## Decellularized extracellular matrix of human gastric antrum mucosa adjacent to adenocarcinoma (rows 1–129 of 258)

Normal-appearing antrum mucosa was collected about 1 cm from the tumor edge during surgery for gastric adenocarcinoma. The tissue was decellularized with a hypotonic buffer, the detergent SDS and DNase, which strip away most cells and leave an insoluble matrix enriched in collagens, glycoproteins and proteoglycans. The remaining protein was digested and identified by label-free mass spectrometry, with each protein's share of the total abundance estimated from MS1 precursor ion intensities.

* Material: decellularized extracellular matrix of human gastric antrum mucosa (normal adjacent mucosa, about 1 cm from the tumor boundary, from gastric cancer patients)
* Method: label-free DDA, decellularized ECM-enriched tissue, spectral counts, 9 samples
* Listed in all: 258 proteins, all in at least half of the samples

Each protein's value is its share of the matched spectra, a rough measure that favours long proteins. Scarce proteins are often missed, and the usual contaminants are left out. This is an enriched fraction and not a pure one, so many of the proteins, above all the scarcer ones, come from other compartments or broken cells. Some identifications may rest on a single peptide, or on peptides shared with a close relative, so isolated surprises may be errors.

{"rank": 1, "symbol": "FBN1", "accession": "P35555", "abundance (ppm)": 110000, "usual_location": "secreted and extracellular space"}
{"rank": 2, "symbol": "COL6A3", "accession": "P12111", "abundance (ppm)": 94000, "usual_location": "secreted and extracellular space"}
{"rank": 3, "symbol": "COL1A1", "accession": "P02452", "abundance (ppm)": 57000, "usual_location": "secreted and extracellular space"}
{"rank": 4, "symbol": "COL6A2", "accession": "P12110", "abundance (ppm)": 50000, "usual_location": "secreted and extracellular space"}
{"rank": 5, "symbol": "COL6A1", "accession": "P12109", "abundance (ppm)": 44000, "usual_location": "secreted and extracellular space"}
{"rank": 6, "symbol": "HSPG2", "accession": "P98160", "abundance (ppm)": 41000, "usual_location": "secreted and extracellular space"}
{"rank": 7, "symbol": "COL1A2", "accession": "P08123", "abundance (ppm)": 35000, "usual_location": "secreted and extracellular space"}
{"rank": 8, "symbol": "AOC3", "accession": "Q16853", "abundance (ppm)": 29000, "usual_location": "cell membrane"}
{"rank": 9, "symbol": "COL4A2", "accession": "P08572", "abundance (ppm)": 19000, "usual_location": "secreted and extracellular space"}
{"rank": 10, "symbol": "LAMA5", "accession": "O15230", "abundance (ppm)": 17000, "usual_location": "secreted and extracellular space"}
{"rank": 11, "symbol": "FLNA", "accession": "P21333", "abundance (ppm)": 15000, "usual_location": "cytoplasm and cell cortex"}
{"rank": 12, "symbol": "LAMC1", "accession": "P11047", "abundance (ppm)": 15000, "usual_location": "secreted and extracellular space"}
{"rank": 13, "symbol": "EPX", "accession": "P11678", "abundance (ppm)": 14000, "usual_location": "cytoplasmic granule"}
{"rank": 14, "symbol": "VTN", "accession": "P04004", "abundance (ppm)": 13000, "usual_location": "secreted and extracellular space"}
{"rank": 15, "symbol": "EMILIN1", "accession": "Q9Y6C2", "abundance (ppm)": 13000, "usual_location": "secreted and extracellular space"}
{"rank": 16, "symbol": "ALB", "accession": "P02768", "abundance (ppm)": 12000, "usual_location": "secreted"}
{"rank": 17, "symbol": "DCN", "accession": "P07585", "abundance (ppm)": 11000, "usual_location": "secreted and extracellular space"}
{"rank": 18, "symbol": "DPT", "accession": "Q07507", "abundance (ppm)": 11000, "usual_location": "secreted and extracellular space"}
{"rank": 19, "symbol": "IGKC", "accession": "P01834", "abundance (ppm)": 11000, "usual_location": "secreted and cell membrane"}
{"rank": 20, "symbol": "MYH11", "accession": "P35749", "abundance (ppm)": 10000, "usual_location": "melanosome"}
{"rank": 21, "symbol": "COL4A1", "accession": "P02462", "abundance (ppm)": 9500, "usual_location": "secreted and extracellular space"}
{"rank": 22, "symbol": "LAMB2", "accession": "P55268", "abundance (ppm)": 8600, "usual_location": "secreted and extracellular space"}
{"rank": 23, "symbol": "APCS", "accession": "P02743", "abundance (ppm)": 8100, "usual_location": "secreted"}
{"rank": 24, "symbol": "IGHG1", "accession": "P01857", "abundance (ppm)": 8100, "usual_location": "secreted and cell membrane"}
{"rank": 25, "symbol": "PRG2", "accession": "P13727", "abundance (ppm)": 8000, "usual_location": "secreted and cytoplasmic vesicle"}
{"rank": 26, "symbol": "DES", "accession": "P17661", "abundance (ppm)": 8000, "usual_location": "cytoplasm and myofibril"}
{"rank": 27, "symbol": "ELN", "accession": "P15502", "abundance (ppm)": 8000, "usual_location": "secreted and extracellular space"}
{"rank": 28, "symbol": "TGFBI", "accession": "Q15582", "abundance (ppm)": 7300, "usual_location": "secreted and extracellular space"}
{"rank": 29, "symbol": "ACTA2", "accession": "P62736", "abundance (ppm)": 7300, "usual_location": "cytoplasm and cytoskeleton"}
{"rank": 30, "symbol": "NID1", "accession": "P14543", "abundance (ppm)": 6800, "usual_location": "secreted and extracellular space"}
{"rank": 31, "symbol": "IGHA1", "accession": "P01876", "abundance (ppm)": 6700, "usual_location": "secreted and cell membrane"}
{"rank": 32, "symbol": "POSTN", "accession": "Q15063", "abundance (ppm)": 6600, "usual_location": "Golgi and secreted"}
{"rank": 33, "symbol": "IGLL5", "accession": "B9A064", "abundance (ppm)": 6200, "usual_location": "secreted"}
{"rank": 34, "symbol": "COL14A1", "accession": "Q05707", "abundance (ppm)": 5900, "usual_location": "secreted and extracellular space"}
{"rank": 35, "symbol": "TIMP3", "accession": "P35625", "abundance (ppm)": 5500, "usual_location": "secreted and extracellular space"}
{"rank": 36, "symbol": "COL3A1", "accession": "P02461", "abundance (ppm)": 5100, "usual_location": "secreted and extracellular space"}
{"rank": 37, "symbol": "NPNT", "accession": "Q6UXI9", "abundance (ppm)": 4900, "usual_location": "secreted and extracellular space"}
{"rank": 38, "symbol": "COL5A1", "accession": "P20908", "abundance (ppm)": 4700, "usual_location": "secreted and extracellular space"}
{"rank": 39, "symbol": "CPA3", "accession": "P15088", "abundance (ppm)": 4600, "usual_location": "cytoplasmic vesicle and secretory vesicle"}
{"rank": 40, "symbol": "RNASE3", "accession": "P12724", "abundance (ppm)": 4600, "usual_location": "secreted"}
{"rank": 41, "symbol": "CAV1", "accession": "Q03135", "abundance (ppm)": 4300, "usual_location": "Golgi and cell membrane"}
{"rank": 42, "symbol": "COL5A2", "accession": "P05997", "abundance (ppm)": 4300, "usual_location": "secreted and extracellular space"}
{"rank": 43, "symbol": "MUC5AC", "accession": "P98088", "abundance (ppm)": 4300, "usual_location": "secreted"}
{"rank": 44, "symbol": "IGHM", "accession": "P01871", "abundance (ppm)": 4000, "usual_location": "secreted and cell membrane"}
{"rank": 45, "symbol": "PRELP", "accession": "P51888", "abundance (ppm)": 3900, "usual_location": "secreted and extracellular space"}
{"rank": 46, "symbol": "TAGLN", "accession": "Q01995", "abundance (ppm)": 3900, "usual_location": "cytoplasm"}
{"rank": 47, "symbol": "ACTB", "accession": "P60709", "abundance (ppm)": 3800, "usual_location": "cytoplasm and cytoskeleton"}
{"rank": 48, "symbol": "ITGB1", "accession": "P05556", "abundance (ppm)": 3700, "usual_location": "cell membrane and cell projection"}
{"rank": 49, "symbol": "STOM", "accession": "P27105", "abundance (ppm)": 3500, "usual_location": "cell membrane and cytoplasm"}
{"rank": 50, "symbol": "TNC", "accession": "P24821", "abundance (ppm)": 3500, "usual_location": "secreted and extracellular space"}
{"rank": 51, "symbol": "FHL1", "accession": "Q13642", "abundance (ppm)": 3500, "usual_location": "cytoplasm and nucleus"}
{"rank": 52, "symbol": "C3", "accession": "P01024", "abundance (ppm)": 3400, "usual_location": "secreted and cell surface"}
{"rank": 53, "symbol": "LAMB1", "accession": "P07942", "abundance (ppm)": 3100, "usual_location": "secreted and extracellular space"}
{"rank": 54, "symbol": "CLU", "accession": "P10909", "abundance (ppm)": 3100, "usual_location": "secreted and cytoplasm"}
{"rank": 55, "symbol": "IGLC2", "accession": "P0DOY2", "abundance (ppm)": 3100, "usual_location": "secreted and cell membrane"}
{"rank": 56, "symbol": "LTBP1", "accession": "Q14766", "abundance (ppm)": 3000, "usual_location": "secreted and extracellular space"}
{"rank": 57, "symbol": "CXCL13", "accession": "O43927", "abundance (ppm)": 3000, "usual_location": "secreted"}
{"rank": 58, "symbol": "FGG", "accession": "P02679", "abundance (ppm)": 2900, "usual_location": "secreted"}
{"rank": 59, "symbol": "EEF1A1", "accession": "P68104", "abundance (ppm)": 2900, "usual_location": "cytoplasm and nucleus"}
{"rank": 60, "symbol": "TGM2", "accession": "P21980", "abundance (ppm)": 2700, "usual_location": "cytoplasm and cytosol"}
{"rank": 61, "symbol": "COL12A1", "accession": "Q99715", "abundance (ppm)": 2700, "usual_location": "secreted and extracellular space"}
{"rank": 62, "symbol": "TINAGL1", "accession": "Q9GZM7", "abundance (ppm)": 2600, "usual_location": "secreted"}
{"rank": 63, "symbol": "DEFA1", "accession": "P59665", "abundance (ppm)": 2600, "usual_location": "secreted"}
{"rank": 64, "symbol": "VDAC2", "accession": "P45880", "abundance (ppm)": 2500, "usual_location": "mitochondrion and membrane"}
{"rank": 65, "symbol": "EFEMP1", "accession": "Q12805", "abundance (ppm)": 2400, "usual_location": "secreted and extracellular space"}
{"rank": 66, "symbol": "LRRC37B", "accession": "Q96QE4", "abundance (ppm)": 2400, "usual_location": "membrane"}
{"rank": 67, "symbol": "CMA1", "accession": "P23946", "abundance (ppm)": 2300, "usual_location": "secreted and cytoplasmic granule"}
{"rank": 68, "symbol": "FGB", "accession": "P02675", "abundance (ppm)": 2300, "usual_location": "secreted"}
{"rank": 69, "symbol": "H3-3A", "accession": "P84243", "abundance (ppm)": 2200, "usual_location": "nucleus and chromosome"}
{"rank": 70, "symbol": "HBB", "accession": "P68871", "abundance (ppm)": 2200, "usual_location": ""}
{"rank": 71, "symbol": "HLA-DRA", "accession": "P01903", "abundance (ppm)": 2200, "usual_location": "cell membrane and endoplasmic reticulum"}
{"rank": 72, "symbol": "CD36", "accession": "P16671", "abundance (ppm)": 2100, "usual_location": "cell membrane and membrane raft"}
{"rank": 73, "symbol": "VCAN", "accession": "P13611", "abundance (ppm)": 2100, "usual_location": "secreted and extracellular space"}
{"rank": 74, "symbol": "CD47", "accession": "Q08722", "abundance (ppm)": 2000, "usual_location": "cell membrane"}
{"rank": 75, "symbol": "FN1", "accession": "P02751", "abundance (ppm)": 1900, "usual_location": "secreted and extracellular space"}
{"rank": 76, "symbol": "CD59", "accession": "P13987", "abundance (ppm)": 1900, "usual_location": "cell membrane and secreted"}
{"rank": 77, "symbol": "VDAC1", "accession": "P21796", "abundance (ppm)": 1900, "usual_location": "mitochondrion and cell membrane"}
{"rank": 78, "symbol": "TLN1", "accession": "Q9Y490", "abundance (ppm)": 1800, "usual_location": "cell projection and ruffle membrane"}
{"rank": 79, "symbol": "LGALS4", "accession": "P56470", "abundance (ppm)": 1700, "usual_location": ""}
{"rank": 80, "symbol": "H4C1", "accession": "P62805", "abundance (ppm)": 1700, "usual_location": "nucleus and chromosome"}
{"rank": 81, "symbol": "OGN", "accession": "P20774", "abundance (ppm)": 1700, "usual_location": "secreted and extracellular space"}
{"rank": 82, "symbol": "MFAP5", "accession": "Q13361", "abundance (ppm)": 1700, "usual_location": "secreted and extracellular space"}
{"rank": 83, "symbol": "APOH", "accession": "P02749", "abundance (ppm)": 1600, "usual_location": "secreted"}
{"rank": 84, "symbol": "TUBA1A", "accession": "Q71U36", "abundance (ppm)": 1600, "usual_location": "cytoplasm and cytoskeleton"}
{"rank": 85, "symbol": "SLPI", "accession": "P03973", "abundance (ppm)": 1500, "usual_location": "secreted"}
{"rank": 86, "symbol": "LUM", "accession": "P51884", "abundance (ppm)": 1500, "usual_location": "secreted and extracellular space"}
{"rank": 87, "symbol": "CD9", "accession": "P21926", "abundance (ppm)": 1500, "usual_location": "cell membrane and membrane"}
{"rank": 88, "symbol": "COL4A3", "accession": "Q01955", "abundance (ppm)": 1400, "usual_location": "secreted and extracellular space"}
{"rank": 89, "symbol": "COL21A1", "accession": "Q96P44", "abundance (ppm)": 1300, "usual_location": "secreted and extracellular space"}
{"rank": 90, "symbol": "FLNC", "accession": "Q14315", "abundance (ppm)": 1200, "usual_location": "cytoplasm and membrane"}
{"rank": 91, "symbol": "IGHG2", "accession": "P01859", "abundance (ppm)": 1200, "usual_location": "secreted and cell membrane"}
{"rank": 92, "symbol": "FBN2", "accession": "P35556", "abundance (ppm)": 1200, "usual_location": "secreted and extracellular space"}
{"rank": 93, "symbol": "FBLN5", "accession": "Q9UBX5", "abundance (ppm)": 1100, "usual_location": "secreted and extracellular space"}
{"rank": 94, "symbol": "HLA-B", "accession": "P01889", "abundance (ppm)": 1100, "usual_location": "cell membrane and endoplasmic reticulum"}
{"rank": 95, "symbol": "ACTN1", "accession": "P12814", "abundance (ppm)": 1100, "usual_location": "cytoplasm and cytoskeleton"}
{"rank": 96, "symbol": "VIM", "accession": "P08670", "abundance (ppm)": 1100, "usual_location": "cytoplasm and cytoskeleton"}
{"rank": 97, "symbol": "CD81", "accession": "P60033", "abundance (ppm)": 1100, "usual_location": "cell membrane and basolateral cell membrane"}
{"rank": 98, "symbol": "VDAC3", "accession": "Q9Y277", "abundance (ppm)": 1000, "usual_location": "mitochondrion and membrane"}
{"rank": 99, "symbol": "C9", "accession": "P02748", "abundance (ppm)": 1000, "usual_location": "secreted and target cell membrane"}
{"rank": 100, "symbol": "FGA", "accession": "P02671", "abundance (ppm)": 990, "usual_location": "secreted"}
{"rank": 101, "symbol": "HBA1", "accession": "P69905", "abundance (ppm)": 970, "usual_location": ""}
{"rank": 102, "symbol": "TTF2", "accession": "Q9UNY4", "abundance (ppm)": 970, "usual_location": "cytoplasm and nucleus"}
{"rank": 103, "symbol": "UBA52", "accession": "P62987", "abundance (ppm)": 940, "usual_location": "cytoplasm and nucleus"}
{"rank": 104, "symbol": "NID2", "accession": "Q14112", "abundance (ppm)": 940, "usual_location": "secreted and extracellular space"}
{"rank": 105, "symbol": "C4A", "accession": "P0C0L4", "abundance (ppm)": 920, "usual_location": "secreted and synapse"}
{"rank": 106, "symbol": "CSRP1", "accession": "P21291", "abundance (ppm)": 910, "usual_location": "nucleus"}
{"rank": 107, "symbol": "TPM1", "accession": "P09493", "abundance (ppm)": 910, "usual_location": "cytoplasm and cytoskeleton"}
{"rank": 108, "symbol": "VCL", "accession": "P18206", "abundance (ppm)": 900, "usual_location": "cell membrane and cell junction"}
{"rank": 109, "symbol": "SRPX", "accession": "P78539", "abundance (ppm)": 880, "usual_location": "cell surface"}
{"rank": 110, "symbol": "ATP1A1", "accession": "P05023", "abundance (ppm)": 880, "usual_location": "cell membrane and basolateral cell membrane"}
{"rank": 111, "symbol": "DPYSL3", "accession": "Q14195", "abundance (ppm)": 870, "usual_location": "cytoplasm and cell projection"}
{"rank": 112, "symbol": "SEC62", "accession": "Q99442", "abundance (ppm)": 870, "usual_location": "endoplasmic reticulum"}
{"rank": 113, "symbol": "BGN", "accession": "P21810", "abundance (ppm)": 860, "usual_location": "secreted and extracellular space"}
{"rank": 114, "symbol": "CD151", "accession": "P48509", "abundance (ppm)": 840, "usual_location": "cell membrane"}
{"rank": 115, "symbol": "RPS3", "accession": "P23396", "abundance (ppm)": 840, "usual_location": "cytoplasm and nucleus"}
{"rank": 116, "symbol": "ITIH1", "accession": "P19827", "abundance (ppm)": 820, "usual_location": "secreted"}
{"rank": 117, "symbol": "CD55", "accession": "P08174", "abundance (ppm)": 820, "usual_location": "cell membrane and secreted"}
{"rank": 118, "symbol": "CA4", "accession": "P22748", "abundance (ppm)": 820, "usual_location": "cell membrane"}
{"rank": 119, "symbol": "CTSG", "accession": "P08311", "abundance (ppm)": 800, "usual_location": "cell membrane and cytoplasmic granule"}
{"rank": 120, "symbol": "LAMA4", "accession": "Q16363", "abundance (ppm)": 800, "usual_location": "secreted and extracellular space"}
{"rank": 121, "symbol": "LYZ", "accession": "P61626", "abundance (ppm)": 800, "usual_location": "secreted"}
{"rank": 122, "symbol": "ASPN", "accession": "Q9BXN1", "abundance (ppm)": 770, "usual_location": "secreted and extracellular space"}
{"rank": 123, "symbol": "AMBP", "accession": "P02760", "abundance (ppm)": 750, "usual_location": "secreted and endoplasmic reticulum"}
{"rank": 124, "symbol": "H2BC21", "accession": "Q16778", "abundance (ppm)": 750, "usual_location": "nucleus and chromosome"}
{"rank": 125, "symbol": "SLC25A5", "accession": "P05141", "abundance (ppm)": 750, "usual_location": "mitochondrion and membrane"}
{"rank": 126, "symbol": "ANP32A", "accession": "P39687", "abundance (ppm)": 740, "usual_location": "nucleus and cytoplasm"}
{"rank": 127, "symbol": "PRG3", "accession": "Q9Y2Y8", "abundance (ppm)": 740, "usual_location": "cytoplasmic granule"}
{"rank": 128, "symbol": "ATP5F1B", "accession": "P06576", "abundance (ppm)": 730, "usual_location": "mitochondrion"}
{"rank": 129, "symbol": "TFF2", "accession": "Q03403", "abundance (ppm)": 720, "usual_location": "secreted"}

Fibrillin-1, collagens VI and I and perlecan lead the list, followed by other basement-membrane components (collagen IV, laminins, nidogen-1), as expected for an enriched matrix. Material that resists decellularization is also prominent: smooth-muscle proteins (desmin, myosin-11, smooth-muscle actin), plasma proteins and immunoglobulins, and eosinophil granule proteins (eosinophil peroxidase, bone marrow proteoglycan, eosinophil cationic protein). The values are percentage shares of total abundance, not absolute amounts. Mucosa this close to a tumor may already differ from distant normal stomach.